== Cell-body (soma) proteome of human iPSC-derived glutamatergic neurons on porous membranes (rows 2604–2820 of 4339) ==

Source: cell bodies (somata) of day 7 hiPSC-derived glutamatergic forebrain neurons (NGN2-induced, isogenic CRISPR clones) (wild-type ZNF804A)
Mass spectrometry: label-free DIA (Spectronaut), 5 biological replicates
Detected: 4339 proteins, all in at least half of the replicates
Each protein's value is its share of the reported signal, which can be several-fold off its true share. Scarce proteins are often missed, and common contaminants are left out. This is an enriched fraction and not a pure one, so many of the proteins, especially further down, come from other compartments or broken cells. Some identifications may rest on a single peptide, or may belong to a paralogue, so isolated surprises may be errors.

symbol,protein name,abundance (ppm),found in,annotated in
ABHD12,Lysophosphatidylserine lipase ABHD12,43,5/5,endoplasmic reticulum
POLR2H,"DNA-directed RNA polymerases I, II, and III subunit RPABC3",43,5/5,nucleus and nucleolus
BRSK2,Serine/threonine-protein kinase BRSK2,43,5/5,cytoplasm and cytoskeleton
GATD1,Glutamine amidotransferase-like class 1 domain-containing protein 1,43,5/5,secreted and early endosome
LRRC57,Leucine-rich repeat-containing protein 57,43,5/5,membrane
IGDCC3,Immunoglobulin superfamily DCC subclass member 3,43,5/5,membrane
INTS4,Integrator complex subunit 4,43,5/5,nucleus and cytoplasm
NCS1,Neuronal calcium sensor 1,43,5/5,Golgi and postsynaptic density
CLCN7,H(+)/Cl(-) exchange transporter 7,43,5/5,lysosome
DDX3Y,ATP-dependent RNA helicase DDX3Y,43,4/5,cytoplasm and nucleus
SSR3,Translocon-associated protein subunit gamma,43,4/5,endoplasmic reticulum
COA3,"Cytochrome c oxidase assembly factor 3 homolog, mitochondrial",43,5/5,mitochondrion
PCDHGB4,Protocadherin gamma-B4,43,5/5,cell membrane
AKAP8,A-kinase anchor protein 8,43,5/5,nucleus and nucleolus
PEX5L,PEX5-related protein,43,4/5,cytoplasm and membrane
FAM110A,Protein FAM110A,43,3/5,cytoplasm and cytoskeleton
PPIG,Peptidyl-prolyl cis-trans isomerase G,43,5/5,nucleus
NIPBL,Nipped-B-like protein,42,5/5,nucleus and chromosome
CADM4,Cell adhesion molecule 4,42,5/5,membrane
SRGAP1,SLIT-ROBO Rho GTPase-activating protein 1,42,5/5,
APPL1,DCC-interacting protein 13-alpha,42,5/5,early endosome membrane and nucleus
GLIPR2,Golgi-associated plant pathogenesis-related protein 1,42,5/5,Golgi
DNAJC3,DnaJ homolog subfamily C member 3,42,5/5,endoplasmic reticulum
NOS1AP,Carboxyl-terminal PDZ ligand of neuronal nitric oxide synthase protein,42,4/5,cell projection and filopodium
RTL8C,Retrotransposon Gag-like protein 8C,42,5/5,
SHTN1,Shootin-1,42,5/5,perikaryon and cell projection
SELENOH,Selenoprotein H,42,5/5,
GPM6A,Neuronal membrane glycoprotein M6-a,42,5/5,cell membrane and cell projection
BANF1,Barrier-to-autointegration factor,42,4/5,nucleus and chromosome
WDR37,WD repeat-containing protein 37,42,5/5,cytoplasm and nucleus
AP3B1,AP-3 complex subunit beta-1,42,5/5,cytoplasmic vesicle and clathrin-coated vesicle membrane
ATXN7L3B,Ataxin-7-like protein 3B,42,4/5,cytoplasm
PDP1,"[Pyruvate dehydrogenase [acetyl-transferring]]-phosphatase 1, mitochondrial",42,5/5,mitochondrion
TTYH3,Protein tweety homolog 3,42,5/5,cell membrane
ADARB1,Double-stranded RNA-specific editase 1,42,5/5,nucleus and nucleolus
DDX27,Probable ATP-dependent RNA helicase DDX27,42,5/5,nucleus and nucleolus
RIC8A,Chaperone Ric-8A,42,5/5,cytoplasm and cell cortex
WASH3P/WASH2P,Putative WAS protein family homolog 3,42,5/5,early endosome and early endosome membrane
NELFCD,Negative elongation factor C/D,42,5/5,nucleus
AGRN,Agrin,42,5/5,secreted and extracellular space
NQO2,Ribosyldihydronicotinamide dehydrogenase [quinone],42,5/5,cytoplasm
ARMC6,Armadillo repeat-containing protein 6,42,4/5,
DRG2,Developmentally-regulated GTP-binding protein 2,41,5/5,nucleus and cytoplasm
ABCB7,"Iron-sulfur clusters transporter ABCB7, mitochondrial",41,5/5,mitochondrion
EXOSC10,Exosome complex component 10,41,5/5,cytoplasm and nucleus
FAM171A2,Protein FAM171A2,41,5/5,membrane
MAVS,Mitochondrial antiviral-signaling protein,41,5/5,mitochondrion and peroxisome
PPOX,Protoporphyrinogen oxidase,41,5/5,mitochondrion
COA7,Cytochrome c oxidase assembly factor 7,41,4/5,mitochondrion
EPB41L1,Band 4.1-like protein 1,41,5/5,cytoplasm and cytoskeleton
PHF14,PHD finger protein 14,41,5/5,nucleus and chromosome
MPZL1,Myelin protein zero-like protein 1,41,4/5,membrane
CTNND2,Catenin delta-2,41,5/5,nucleus and cell junction
RFC2,Replication factor C subunit 2,41,5/5,nucleus
APOO,MICOS complex subunit MIC26,41,5/5,mitochondrion and secreted
ZZEF1,Zinc finger ZZ-type and EF-hand domain-containing protein 1,41,4/5,
SCYL2,SCY1-like protein 2,41,5/5,cytoplasmic vesicle and clathrin-coated vesicle
SKIC2,Superkiller complex protein 2,41,5/5,nucleus and cytoplasm
PTDSS1,Phosphatidylserine synthase 1,41,4/5,endoplasmic reticulum
EXOC3,Exocyst complex component 3,41,5/5,cytoplasm and perinuclear region
SUCLG2,"Succinate--CoA ligase [GDP-forming] subunit beta, mitochondrial",41,5/5,mitochondrion
PFDN6,Prefoldin subunit 6,41,5/5,
AGAP1,"Arf-GAP with GTPase, ANK repeat and PH domain-containing protein 1",41,5/5,cytoplasm
WDR44,WD repeat-containing protein 44,41,5/5,cytoplasm and cytosol
YIPF6,Protein YIPF6,41,4/5,Golgi
PSME3IP1,PSME3-interacting protein,41,4/5,nucleus
MTX1,Metaxin-1,41,5/5,membrane and mitochondrion
UQCC2,Ubiquinol-cytochrome c reductase complex assembly factor 2,41,4/5,mitochondrion
DUT,"Deoxyuridine 5'-triphosphate nucleotidohydrolase, mitochondrial",41,5/5,nucleus and mitochondrion
RABAC1,Prenylated Rab acceptor protein 1,41,5/5,cell membrane and cytoplasm
CCS,Copper chaperone for superoxide dismutase,41,4/5,cytoplasm
AP1S2,AP complex subunit sigma,41,5/5,
RNF20,E3 ubiquitin-protein ligase BRE1A,41,5/5,nucleus
TOMM20,Mitochondrial import receptor subunit TOM20 homolog,41,5/5,mitochondrion
CSTF2T,Cleavage stimulation factor subunit 2 tau variant,40,5/5,nucleus
TACO1,Translational activator of cytochrome c oxidase 1,40,5/5,mitochondrion
FKRP,Ribitol 5-phosphate transferase FKRP,40,5/5,Golgi and secreted
MAGED4,Melanoma-associated antigen D4,40,5/5,
NEIL2,Endonuclease 8-like 2,40,4/5,nucleus
KDM5B,Lysine-specific demethylase 5B,40,5/5,nucleus
WDR70,WD repeat-containing protein 70,40,5/5,
RBPJ,Recombining binding protein suppressor of hairless,40,5/5,nucleus and cytoplasm
ARFGAP3,ADP-ribosylation factor GTPase-activating protein 3,40,5/5,cytoplasm and Golgi
METTL14,N(6)-adenosine-methyltransferase non-catalytic subunit METTL14,40,5/5,nucleus
VPS39,Vam6/Vps39-like protein,40,5/5,cytoplasm and lysosome
GNL1,Guanine nucleotide-binding protein-like 1,40,5/5,
KIDINS220,Kinase D-interacting substrate of 220 kDa,40,5/5,membrane and late endosome
EIF2B4,Translation initiation factor eIF2B subunit delta,40,4/5,cytoplasm and cytosol
CLVS1,Clavesin-1,40,5/5,Golgi and cytoplasmic vesicle
ZCCHC3,Zinc finger CCHC domain-containing protein 3,40,5/5,cytoplasm
PUS1,Pseudouridylate synthase 1 homolog,40,5/5,mitochondrion and nucleus
MINPP1,Multiple inositol polyphosphate phosphatase 1,40,5/5,endoplasmic reticulum and secreted
EXOC8,Exocyst complex component 8,40,5/5,cytoplasm and perinuclear region
RAB33A,Ras-related protein Rab-33A,40,5/5,cell membrane
DLL3,Delta-like protein 3,40,4/5,membrane
ATP2C1,Calcium-transporting ATPase type 2C member 1,40,5/5,Golgi
NPC1,NPC intracellular cholesterol transporter 1,40,5/5,late endosome membrane and lysosome
RALB,Ras-related protein Ral-B,40,5/5,cell membrane and midbody
GSPT2,Eukaryotic peptide chain release factor GTP-binding subunit ERF3B,40,5/5,cytoplasm
BCAR1,Breast cancer anti-estrogen resistance protein 1,40,5/5,cell junction and focal adhesion
MRPL44,Large ribosomal subunit protein mL44,40,5/5,mitochondrion
TRIO,Triple functional domain protein,39,5/5,cytoplasm and cell projection
BTF3,Transcription factor BTF3,39,5/5,cytoplasm and nucleus
OGFR,Opioid growth factor receptor,39,5/5,cytoplasm and nucleus
MAST1,Microtubule-associated serine/threonine-protein kinase 1,39,4/5,cell membrane and cytoplasm
TMEM35A,Novel acetylcholine receptor chaperone,39,5/5,peroxisome and cytoplasmic vesicle
PPP4R2,Serine/threonine-protein phosphatase 4 regulatory subunit 2,39,5/5,cytoplasm and cytoskeleton
SRP54,Signal recognition particle subunit SRP54,39,5/5,nucleus and cytoplasm
ARMH3,Armadillo-like helical domain-containing protein 3,39,5/5,Golgi and cytoplasm
EPPK1,Epiplakin,39,5/5,cytoplasm and cytoskeleton
WASHC5,WASH complex subunit 5,39,5/5,cytoplasm and cytosol
PRPS1,Ribose-phosphate pyrophosphokinase 1,39,5/5,
SNAP25,Synaptosomal-associated protein 25,39,5/5,cytoplasm and perinuclear region
TRNT1,"CCA tRNA nucleotidyltransferase 1, mitochondrial",39,5/5,mitochondrion and cytoplasm
DIP2B,Disco-interacting protein 2 homolog B,39,5/5,cell projection and dendrite
PCBD1,Pterin-4-alpha-carbinolamine dehydratase,39,4/5,cytoplasm and nucleus
HSPA4L,Heat shock 70 kDa protein 4L,39,5/5,cytoplasm and nucleus
OPTN,Optineurin,39,4/5,cytoplasm and perinuclear region
DICER1,Endoribonuclease Dicer,39,5/5,cytoplasm and perinuclear region
PYCR2,Pyrroline-5-carboxylate reductase 2,39,5/5,cytoplasm and mitochondrion
KATNB1,Katanin p80 WD40 repeat-containing subunit B1,39,4/5,cytoplasm and cytoskeleton
PI4K2A,Phosphatidylinositol 4-kinase type 2-alpha,39,5/5,Golgi and membrane raft
IDH3G,"Isocitrate dehydrogenase [NAD] subunit gamma, mitochondrial",39,4/5,mitochondrion
FAHD1,"Oxaloacetate tautomerase FAHD1, mitochondrial",39,5/5,mitochondrion and cytoplasm
SLC38A1,Sodium-coupled neutral amino acid symporter 1,39,5/5,cell membrane
HECTD4,Probable E3 ubiquitin-protein ligase HECTD4,39,5/5,
FXYD6,FXYD domain-containing ion transport regulator 6,39,5/5,cell membrane
MRPL41,Large ribosomal subunit protein mL41,39,4/5,mitochondrion
EXOC2,Exocyst complex component 2,39,5/5,midbody and midbody ring
UBE2R2,Ubiquitin-conjugating enzyme E2 R2,39,5/5,
MRPL53,Large ribosomal subunit protein mL53,39,4/5,mitochondrion
HIRA,Protein HIRA,39,5/5,nucleus and pml body
PPM1F,Protein phosphatase 1F,39,5/5,
HMGN5,High mobility group nucleosome-binding domain-containing protein 5,39,5/5,nucleus
CSNK1A1,Casein kinase I isoform alpha,38,5/5,cytoplasm and cytoskeleton
SMPD1,Sphingomyelin phosphodiesterase,38,5/5,lysosome and lipid droplet
NECTIN2,Nectin-2,38,5/5,cell membrane
UBR7,Putative E3 ubiquitin-protein ligase UBR7,38,5/5,
FLAD1,FAD synthase,38,5/5,mitochondrion and cytoplasm
DHRS4,Dehydrogenase/reductase SDR family member 4,38,5/5,peroxisome and nucleus
RSU1,Ras suppressor protein 1,38,4/5,
DDAH1,"N(G),N(G)-dimethylarginine dimethylaminohydrolase 1",38,5/5,
CLIP1,CAP-Gly domain-containing linker protein 1,38,5/5,cytoplasm and cytoskeleton
SRSF12,Serine/arginine-rich splicing factor 12,38,5/5,nucleus
IQSEC1,IQ motif and SEC7 domain-containing protein 1,38,5/5,cytoplasm and nucleus
PANK4,4'-phosphopantetheine phosphatase,38,5/5,cytoplasm
TTC19,"Tetratricopeptide repeat protein 19, mitochondrial",38,5/5,mitochondrion
CACNB3,Voltage-dependent L-type calcium channel subunit beta-3,38,5/5,cytoplasm
POLR2D,DNA-directed RNA polymerase II subunit RPB4,38,5/5,nucleus
DST,Dystonin,38,5/5,
GOLGA5,Golgin subfamily A member 5,38,5/5,Golgi
MB21D2,Nucleotidyltransferase MB21D2,38,5/5,
MARK3,Non-specific serine/threonine protein kinase,38,5/5,
TCHH,Trichohyalin,38,4/5,
GBF1,Golgi-specific brefeldin A-resistance guanine nucleotide exchange factor 1,38,5/5,
MAN2A1,Alpha-mannosidase 2,37,5/5,Golgi
CDKN2AIP,CDKN2A-interacting protein,37,5/5,nucleus and nucleoplasm
NDUFA3,NADH dehydrogenase [ubiquinone] 1 alpha subcomplex subunit 3,37,4/5,mitochondrion
SETMAR,Histone-lysine N-methyltransferase SETMAR,37,5/5,nucleus and chromosome
EHMT2,Histone-lysine N-methyltransferase EHMT2,37,5/5,nucleus and chromosome
NFYB,Nuclear transcription factor Y subunit beta,37,5/5,nucleus
CDK5RAP3,CDK5 regulatory subunit-associated protein 3,37,5/5,endoplasmic reticulum and cytoplasm
RNF25,E3 ubiquitin-protein ligase RNF25,37,5/5,cytoplasm
NDUFA7,NADH dehydrogenase [ubiquinone] 1 alpha subcomplex subunit 7,37,5/5,mitochondrion
GNE,Bifunctional UDP-N-acetylglucosamine 2-epimerase/N-acetylmannosamine kinase,37,5/5,cytoplasm and cytosol
MOB2,MOB kinase activator 2,37,5/5,nucleus and cytoplasm
SLC12A7,Solute carrier family 12 member 7,37,5/5,cell membrane
LAMC1,Laminin subunit gamma-1,37,5/5,secreted and extracellular space
DIDO1,Death-inducer obliterator 1,37,5/5,cytoplasm and nucleus
AGO1,Protein argonaute-1,37,5/5,cytoplasm and p-body
DCHS1,Protocadherin-16,37,5/5,cell membrane
CECR2,Chromatin remodeling regulator CECR2,37,5/5,nucleus
PPP1R10,Serine/threonine-protein phosphatase 1 regulatory subunit 10,37,5/5,nucleus and chromosome
PDIA5,Protein disulfide-isomerase A5,37,5/5,endoplasmic reticulum
KPNA1,Importin subunit alpha-5,37,5/5,cytoplasm and nucleus
NDRG1,Protein NDRG1,37,5/5,cytoplasm and cytosol
MCCC1,"Methylcrotonoyl-CoA carboxylase subunit alpha, mitochondrial",37,5/5,mitochondrion
DIS3L2,DIS3-like exonuclease 2,37,4/5,cytoplasm and p-body
FKBP10,Peptidyl-prolyl cis-trans isomerase FKBP10,37,5/5,endoplasmic reticulum
TDRKH,Tudor and KH domain-containing protein,37,5/5,cytoplasm and mitochondrion
C1orf198,Uncharacterized protein C1orf198,37,4/5,cytoplasm
DUSP12,Dual specificity protein phosphatase 12,37,5/5,nucleus and cytoplasm
ARFGEF1,Brefeldin A-inhibited guanine nucleotide-exchange protein 1,37,5/5,cytoplasm and perinuclear region
CMYA5,Cardiomyopathy-associated protein 5,37,4/5,nucleus and sarcoplasmic reticulum
WDR36,WD repeat-containing protein 36,37,5/5,nucleus and nucleolus
GPR89A/GPR89B,Golgi pH regulator A,37,5/5,Golgi
SARS2,"Serine--tRNA ligase, mitochondrial",37,5/5,mitochondrion
ARHGAP35,Rho GTPase-activating protein 35,37,5/5,cytoplasm and cytoskeleton
VPS45,Vacuolar protein sorting-associated protein 45,37,5/5,Golgi and endosome membrane
ELP1,Elongator complex protein 1,36,5/5,cytoplasm and nucleus
TMEM169,Transmembrane protein 169,36,5/5,membrane
ARHGAP21,Rho GTPase-activating protein 21,36,5/5,Golgi and cell junction
TMEM167A,Protein kish-A,36,4/5,Golgi
INPP1,Inositol polyphosphate 1-phosphatase,36,4/5,
CDC34,Ubiquitin-conjugating enzyme E2 R1,36,5/5,cytoplasm and nucleus
CHLSN,Protein cholesin,36,5/5,secreted
DHTKD1,2-oxoadipate dehydrogenase complex component E1,36,5/5,mitochondrion
AMPD2,AMP deaminase 2,36,5/5,
ARSF,Arylsulfatase F,36,5/5,secreted
SLC17A6,Vesicular glutamate transporter 2,36,5/5,cytoplasmic vesicle and secretory vesicle
KDM3B,Lysine-specific demethylase 3B,36,5/5,nucleus
HOMER3,Homer protein homolog 3,36,5/5,cytoplasm and postsynaptic density
NOSIP,Nitric oxide synthase-interacting protein,36,5/5,cytoplasm and nucleus
ERLIN1,Erlin-1,36,5/5,endoplasmic reticulum
HOOK3,Protein Hook homolog 3,36,5/5,cytoplasm and cytoskeleton
GTF2B,Transcription initiation factor IIB,36,4/5,nucleus and chromosome
STMN4,Stathmin-4,36,5/5,Golgi and cell projection
DHPS,Deoxyhypusine synthase,36,4/5,
MRPL50,Large ribosomal subunit protein mL50,36,5/5,mitochondrion
SGSH,N-sulphoglucosamine sulphohydrolase,36,5/5,lysosome
CWF19L1,CWF19-like protein 1,36,5/5,
BCS1L,Mitochondrial chaperone BCS1,36,5/5,mitochondrion
RRS1,Ribosome biogenesis regulatory protein homolog,36,4/5,nucleus and nucleolus
NISCH,Nischarin,35,5/5,cell membrane and cytoplasm
PRPSAP2,Phosphoribosyl pyrophosphate synthase-associated protein 2,35,5/5,
RAB3GAP1,Rab3 GTPase-activating protein catalytic subunit,35,5/5,cytoplasm and endoplasmic reticulum
TPD52,Tumor protein D52,35,5/5,